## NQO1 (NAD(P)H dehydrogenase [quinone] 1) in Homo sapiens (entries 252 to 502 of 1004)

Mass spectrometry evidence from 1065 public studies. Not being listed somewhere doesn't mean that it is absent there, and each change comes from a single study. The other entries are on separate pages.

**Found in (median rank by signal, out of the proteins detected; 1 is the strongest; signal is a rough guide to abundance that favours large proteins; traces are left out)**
- SQ20B cells; rank 510 of 3200 (1 study)
- pancreatic cancer cells; rank 720 of 6300 (3 studies, 110 to 770)
- HGEK-16 gingival keratinocytes (Homo sapiens with Aggregatibacter aphrophilus with Aggregatibacter actinomycetemcomitans); rank 530 of 3300 (1 study)
- metastatic pancreatic ductal adenocarcinoma tumor; rank 770 of 7000 (1 study)
- alveolar type 2 epithelial cells; rank 470 of 2600 (1 study)
- OMM2.3 cells; rank 530 of 3300 (1 study)
- WM-266-4 cells; rank 460 of 2500 (1 study)
- A375R cells; rank 710 of 5600 (1 study)
- iPSC-derived astrocytes (Homo sapiens with JC polyomavirus); rank 820 of 7600 (1 study)
- bone marrow mesenchymal progenitor cells; rank 560 of 3500 (1 study)
- THP-1 macrophages; rank 600 of 4000 (10 studies, middle half 390 to 1000)
- ECRF24 cells; rank 550 of 3300 (1 study)
- RCC4 cells; rank 770 of 6300 (1 study)
- prostate tumor orthograft (Homo sapiens with Mus musculus); rank 530 of 3000 (1 study)
- Calu-3 cells; rank 850 of 7400 (2 studies, 380 to 1300)
- limbal epithelial stem cells; rank 630 of 4100 (1 study)
- ACHN cells; rank 580 of 3400 (1 study)
- MDA-MB-436 cells; rank 400 of 1600 (1 study)
- meningioma; rank 460 of 2100 (1 study)
- tear fluid; rank 520 of 2700 (6 studies, 240 to 1200)
- UM-UC-3 cells; rank 640 of 4100 (2 studies, 570 to 720)
- cultured cancer cells; rank 920 of 8300 (1 study)
- transplanted colon organoids; rank 690 of 4700 (1 study)
- IGROV1 cells; rank 730 of 5200 (1 study)
- UPMM3 cells; rank 580 of 3200 (1 study)
- endothelial cells; rank 530 of 2700 (2 studies, 500 to 550)
- UPMM2 cells; rank 560 of 3000 (1 study)
- tear fluid and conjunctival cells; rank 340 of 1100 (1 study)
- U2OS cells; rank 740 of 5200 (18 studies, middle half 600 to 1000)
- PEO1 cells; rank 820 of 6300 (1 study)
- SW480 and SW620 cells; rank 630 of 3700 (1 study)
- H460 cells; rank 720 of 4800 (2 studies, 75 to 1400)
- HT-1080 cells; rank 750 of 5000 (5 studies, 200 to 1300)
- Huh-7 Lunet cells; rank 550 of 2700 (1 study)
- LM3 cells; rank 770 of 5300 (1 study)
- HaCaT cells; rank 540 of 2500 (9 studies, middle half 360 to 590)
- glioblastoma cells; rank 760 of 5000 (6 studies, 56 to 2300)
- umbilical vein endothelial cells; rank 690 of 4100 (6 studies, 270 to 2200)
- bronchial epithelial cells; rank 660 of 3700 (3 studies, 580 to 1100)
- pericytes (Homo sapiens with Human immunodeficiency virus 1 with Severe acute respiratory syndrome coronavirus 2); rank 870 of 6500 (1 study)
- H226 cells; rank 610 of 3100 (1 study)
- placenta barrier model; rank 920 of 7000 (1 study)
- VM-Cub-1 cells; rank 540 of 2400 (1 study)
- NCH82 cells; rank 570 of 2600 (1 study)
- Huh7 cells (Homo sapiens with Dengue virus); rank 480 of 1800 (1 study)
- H1688 cells; rank 520 of 2200 (1 study)
- CHP-212 cells; rank 490 of 1900 (1 study)
- OMM2.5 cells; rank 650 of 3400 (1 study)
- THP-1 macrophages (Homo sapiens with Vaccinia virus); rank 960 of 7200 (1 study)
- skeletal muscle myotubes; rank 660 of 3400 (2 studies, 130 to 1200)
- RPTEC/TERT1 cells; rank 660 of 3300 (2 studies, 520 to 790)
- intestinal organoids; rank 390 of 1200 (2 studies, 320 to 470)
- GSC456 glioblastoma stem cells; rank 960 of 7000 (1 study)
- HPDE cells; rank 580 of 2500 (1 study)
- cultured adipocytes; rank 890 of 6000 (1 study)
- MelJuSo cells; rank 820 of 5000 (2 studies, 170 to 1500)
- NCI-H660 cells; rank 1100 of 9500 (1 study)
- HFFF2 cells (Homo sapiens with Human betaherpesvirus 5); rank 960 of 6800 (1 study)
- mammary epithelial and breast cancer cell lines; rank 760 of 4300 (1 study)
- iPSC-derived astrocytes; rank 960 of 6800 (4 studies, 510 to 2900)
- PC-3 and PC-3M cells; rank 600 of 2600 (1 study)
- glomerulus; rank 500 of 1800 (5 studies, 280 to 940)
- valve interstitial cells; rank 1000 of 7600 (1 study)
- luminal progenitor cells; rank 900 of 5800 (1 study)
- A431 cells; rank 930 of 6200 (4 studies, 170 to 5100)
- CuFi-5 cells; rank 720 of 3700 (1 study)
- midbrain organoids; rank 940 of 6300 (1 study)
- OVCAR-8 cells; rank 930 of 6000 (3 studies, 520 to 1600)
- choroid plexus organoids; rank 950 of 6300 (1 study)
- bronchoalveolar lavage fluid; rank 520 of 1900 (4 studies, 170 to 2000)
- liver metastasis; rank 1000 of 7000 (1 study)
- colorectal adenoma; rank 880 of 5200 (2 studies, 760 to 1000)
- A2780 cells; rank 950 of 6100 (4 studies, 690 to 1300)
- coronary artery smooth muscle cells; rank 730 of 3600 (2 studies, 640 to 820)
- HMy2.C1R cells; rank 1100 of 7700 (1 study)
- HPAC cells; rank 580 of 2200 (2 studies, 370 to 780)
- iPSC-derived podocytes; rank 720 of 3400 (1 study)
- circulating osteoprogenitor cells; rank 660 of 2900 (1 study)
- Caki-1 cells; rank 580 of 2200 (3 studies, 290 to 810)
- ReN-derived astrocytes; rank 610 of 2300 (1 study)
- myotubes; rank 640 of 2500 (3 studies, 170 to 860)
- pericytes (Homo sapiens with Severe acute respiratory syndrome coronavirus 2); rank 1000 of 6500 (1 study)
- PC-3 cells; rank 970 of 5800 (10 studies, middle half 840 to 1100)
- aqueous humor; rank 390 of 900 (4 studies, 260 to 1100)
- HFFF-TERT fibroblasts (Homo sapiens with Human betaherpesvirus 5); rank 1100 of 7000 (2 studies, 860 to 1300)
- 786-O cells; rank 560 of 1900 (2 studies, 560 to 570)
- LGG275 astrocytoma cells; rank 950 of 5300 (1 study)
- olfactory bulb; rank 720 of 3000 (2 studies, 360 to 1100)
- SK-N-SH cells (Homo sapiens with Severe acute respiratory syndrome coronavirus 2); rank 890 of 4600 (1 study)
- RD cells (Homo sapiens with Enterovirus A71); rank 670 of 2600 (1 study)
- urothelial tumoroids; rank 820 of 3800 (1 study)
- SK-BR-3 cells; rank 1000 of 5600 (3 studies, 87 to 1200)
- pancreatic stellate cells; rank 690 of 2600 (2 studies, 160 to 1200)
- lung; rank 930 of 4700 (5 studies, 200 to 2600)
- HMC3 cells; rank 1200 of 8200 (1 study)
- SCaBER cells; rank 1000 of 5400 (1 study)
- TT cells; rank 1300 of 8100 (1 study)
- MO3.13 cells; rank 600 of 1800 (4 studies, 440 to 720)
- bronchial epithelial cells (Homo sapiens with Severe acute respiratory syndrome-related coronavirus); rank 1000 of 5400 (1 study)
- breast; rank 1100 of 5900 (3 studies, 840 to 2100)
- rectal cancer; rank 880 of 4000 (1 study)
- urinary bladder; rank 780 of 3100 (2 studies, 740 to 820)
- HCT-15 cells; rank 1100 of 5900 (2 studies, 86 to 2100)
- esophagus; rank 840 of 3400 (5 studies, 380 to 1200)
- lens capsule; rank 380 of 680 (2 studies, 210 to 550)
- neuroblastoma cells; rank 910 of 3800 (1 study)
- HMEC-1 cells; rank 850 of 3300 (1 study)
- MCF7-TR cells; rank 530 of 1300 (1 study)
- nasal secretions; rank 550 of 1400 (1 study)
- lung tumor; rank 1000 of 4700 (5 studies, 770 to 2600)
- bronchial epithelial cells (Homo sapiens with Severe acute respiratory syndrome coronavirus 2); rank 1100 of 5400 (1 study)
- Hs68 cells; rank 510 of 1200 (1 study)
- infrarenal aorta; rank 730 of 2300 (1 study)
- hCMEC/D3 cells; rank 1100 of 5500 (2 studies, 490 to 1800)
- meninges; rank 850 of 3100 (1 study)
- HAP1 cells; rank 1300 of 7100 (11 studies, middle half 1000 to 1500)
- SGBS preadipocytes; rank 780 of 2600 (1 study)
- SNU-C5 cells (Homo sapiens with Escherichia coli); rank 1500 of 9100 (1 study)
- myoblasts; rank 800 of 2700 (2 studies, 270 to 1300)
- NIH:OVCAR-3 cells; rank 1100 of 4900 (1 study)
- HFE cells; rank 640 of 1700 (1 study)
- thoracic aorta; rank 1300 of 6800 (1 study)
- mesenchymal stem cells; rank 900 of 3300 (3 studies, 490 to 1900)
- HFE145 cells; rank 780 of 2400 (1 study)
- myospheres; rank 790 of 2500 (1 study)
- pancreatic tumor; rank 820 of 2600 (3 studies, 700 to 1200)
- skull bone marrow; rank 1100 of 4300 (1 study)
- pancreatic duct-like organoids; rank 1200 of 5200 (2 studies, 1000 to 1300)
- NT2 cells; rank 1300 of 6100 (2 studies)
- glioblastoma stem cells; rank 960 of 3400 (1 study)
- LX-2 cells; rank 1400 of 7300 (2 studies, 700 to 2100)
- Patu-T cells; rank 870 of 2800 (1 study)
- SNU-C5 cells; rank 1500 of 8000 (1 study)
- urothelial tumor cells; rank 1000 of 3700 (1 study)
- U1 cells (Homo sapiens with Human immunodeficiency virus 1); rank 1300 of 6400 (1 study)
- keratinocytes; rank 1100 of 4100 (6 studies, 610 to 1600)
- HCA2 fibroblasts; rank 740 of 2000 (1 study)
- RKO cells; rank 1200 of 5200 (9 studies, middle half 710 to 1400)
- adipose-derived stem cells; rank 940 of 3100 (1 study)
- olfactory mucosa; rank 990 of 3300 (1 study)
- fibroblasts (Homo sapiens with Human betaherpesvirus 5); rank 1400 of 6900 (1 study)
- trophoblast stem cells; rank 1200 of 5200 (2 studies, 490 to 2000)
- RT-112 cells; rank 880 of 2600 (1 study)
- prefrontal cortex; rank 1200 of 5100 (2 studies, 570 to 1900)
- osteosarcoma cells; rank 1500 of 7100 (1 study)
- K562 cells; rank 1400 of 6000 (22 studies, middle half 1100 to 1500)
- giant cell tumor of bone cells; rank 1500 of 7000 (1 study)
- 451Lu cells; rank 1100 of 4000 (1 study)
- liver spheroids; rank 1400 of 5900 (1 study)
- podocytes; rank 980 of 2900 (1 study)
- 1BR3-hTERT cells; rank 1600 of 7400 (1 study)
- duodenum; rank 720 of 1500 (1 study)
- oral squamous cell carcinoma; rank 1300 of 4600 (1 study)
- nasal mucosa; rank 1200 of 4000 (1 study)
- brainstem; rank 1200 of 4000 (1 study)
- epithelial cells; rank 1000 of 2900 (1 study)
- AMO-1 cells; rank 1200 of 3900 (2 studies, 710 to 1700)
- medulla oblongata; rank 1000 of 2900 (1 study)
- AML cells; rank 1500 of 6200 (2 studies, 760 to 2300)
- PANC-1 and stellate cell co-culture; rank 920 of 2200 (1 study)
- epidermis of skin equivalent; rank 1200 of 3700 (1 study)
- HCCLM3 cells; rank 1500 of 5800 (1 study)
- breast tumor; rank 1200 of 3700 (6 studies, 650 to 1800)
- brain; rank 1400 of 5100 (3 studies, 930 to 2200)
- sputum; rank 780 of 1500 (2 studies, 450 to 1100)
- WPMY-1 cells; rank 1100 of 3100 (1 study)
- cerebral organoids; rank 1700 of 6800 (3 studies, 1500 to 2800)
- jejunal enterocytes; rank 1600 of 6200 (1 study)
- ChiPS4 cells; rank 1300 of 3900 (1 study)
- synovial membrane; rank 1700 of 7000 (1 study)
- ileum; rank 1200 of 3500 (1 study)
- H292 cells; rank 840 of 1700 (1 study)
- colon; rank 1400 of 4300 (7 studies, 640 to 3100)
- induced neurons; rank 1800 of 7600 (3 studies, 1600 to 3000)
- endometrial organoids; rank 680 of 1100 (1 study)
- jejunal mucosa; rank 1700 of 6400 (1 study)
- kidney; rank 1300 of 3700 (4 studies, 940 to 1800)
- middle temporal gyrus; rank 1200 of 3200 (1 study)
- 143B cells; rank 1400 of 4500 (1 study)
- LUHMES cells; rank 1400 of 4700 (2 studies, 1100 to 1800)
- bile; rank 970 of 2000 (2 studies, 760 to 1200)
- ovarian tumor; rank 1900 of 7300 (3 studies, 980 to 3400)
- pancreas; rank 1700 of 6300 (2 studies, 320 to 3100)
- cerebral cortex; rank 1600 of 5500 (5 studies, 1000 to 2800)
- RH36 cells; rank 1400 of 4300 (1 study)
- induced pluripotent stem cells; rank 1900 of 7700 (11 studies, middle half 1600 to 2800)
- white matter; rank 1300 of 3600 (3 studies, 890 to 2600)
- carotid artery; rank 1000 of 2200 (1 study)
- dermal lymphatic endothelial cells; rank 1500 of 4600 (1 study)
- macrophages; rank 1400 of 3900 (1 study)
- colorectal tumor; rank 1400 of 4000 (5 studies, 820 to 1700)
- THP-1 cells; rank 1500 of 4400 (15 studies, middle half 1000 to 2100)
- tumor interstitial fluid; rank 1100 of 2200 (1 study)
- carotid atherosclerotic plaque; rank 1300 of 3000 (2 studies, 940 to 1600)
- parietal cortex; rank 1400 of 3700 (1 study)
- occipital cortex; rank 1400 of 3800 (1 study)
- substantia nigra; rank 1700 of 5000 (2 studies, 980 to 2300)
- BPH1 cells; rank 930 of 1600 (1 study)
- mature monocyte-derived dendritic cells; rank 1400 of 3800 (1 study)
- lymphoma cell lines; rank 2200 of 9100 (1 study)
- iris; rank 1200 of 2800 (1 study)
- melanoma; rank 2000 of 7300 (3 studies, 37 to 2200)
- iPSC-derived myoblasts; rank 1800 of 5700 (1 study)
- astrocytes (Homo sapiens with Severe acute respiratory syndrome coronavirus 2); rank 1800 of 5600 (1 study)
- C-28/I2 cells; rank 1500 of 3800 (1 study)
- Caco-2 cells (Homo sapiens with Severe acute respiratory syndrome coronavirus 2); rank 1900 of 6300 (2 studies, 1100 to 2700)
- patient-derived glioblastoma cells; rank 1500 of 4100 (1 study)
- SK-N-SH cells (Homo sapiens with West Nile virus); rank 1400 of 3200 (1 study)
- prostate cancer cells; rank 2200 of 8400 (2 studies, 1500 to 2900)
- HCC827 cells; rank 1600 of 4500 (2 studies, 400 to 2800)
- SaOS-2 cells; rank 2000 of 7000 (1 study)
- proximal tubular epithelial cells; rank 1900 of 6400 (1 study)
- kidney cortex; rank 1700 of 4600 (2 studies, 1500 to 1800)
- SH-SY5Y cells; rank 2100 of 7500 (9 studies, middle half 1800 to 3800)
- dentate gyrus; rank 1700 of 4900 (1 study)
- epidermal keratinocytes; rank 890 of 1300 (1 study)
- thyroid; rank 1100 of 2000 (2 studies, 970 to 1300)
- small airway; rank 1300 of 2600 (1 study)
- DKFZ-BT66 cells; rank 1900 of 5700 (1 study)
- pelvis bone marrow; rank 1900 of 5500 (1 study)
- tumor-associated macrophages; rank 1700 of 4700 (2 studies, 1600 to 1900)
- 2102Ep cells; rank 1400 of 3200 (1 study)
- HK-2 cells (Homo sapiens with Severe acute respiratory syndrome coronavirus 2); rank 1700 of 4300 (1 study)
- C-33 A cells; rank 940 of 1400 (1 study)
- temporal lobe; rank 1600 of 3800 (1 study)
- cultured breast cell line; rank 2200 of 6900 (1 study)
- HFF cells infected with parasites (Toxoplasma gondii with Homo sapiens); rank 1600 of 4000 (1 study)
- cardiac microtissue; rank 1500 of 3300 (1 study)
- cerebellum; rank 1600 of 3800 (3 studies, 1100 to 1700)
- sensorimotor cortex; rank 1500 of 3200 (1 study)
- brain organoids (Homo sapiens with Oropouche virus); rank 1900 of 5200 (1 study)
- MD55A3 cells; rank 2300 of 7700 (1 study)
- melanoma tumor; rank 1400 of 2700 (1 study)
- KURAMOCHI cells; rank 1900 of 5100 (1 study)
- ML-2 cells; rank 2000 of 5800 (1 study)
- lung airway cells; rank 1000 of 1500 (1 study)
- SNU-387 cells; rank 2100 of 6300 (2 studies, 1600 to 2600)
- monocyte-derived mature dendritic cells; rank 1700 of 3900 (1 study)
- mature monocyte-derived dendritic cells (Homo sapiens with human herpesvirus 2); rank 1700 of 3800 (1 study)
- monocyte-derived macrophages; rank 2000 of 5700 (7 studies, 1000 to 3100)
- THP-1 cells (Homo sapiens with Mycobacterium marinum); rank 1500 of 3100 (1 study)
- exocrine pancreas parenchyma; rank 2100 of 5900 (1 study)
- N/TERT-1 keratinocytes; rank 2300 of 6900 (1 study)
- SK-N-SH cells; rank 1600 of 3300 (1 study)
- prostate; rank 1900 of 4700 (2 studies, 1000 to 2800)
- ACH-3P cells; rank 1400 of 2600 (1 study)
- frontal cortex; rank 1700 of 3700 (5 studies, 680 to 2500)
- SK-N-SH cells (Homo sapiens with Japanese encephalitis virus); rank 1600 of 3200 (1 study)
- astrocytes (Homo sapiens with Human immunodeficiency virus 1 with Severe acute respiratory syndrome coronavirus 2); rank 2100 of 5600 (1 study)
- colon goblet cells; rank 2300 of 6800 (1 study)
- ascending colon; rank 1300 of 2300 (1 study)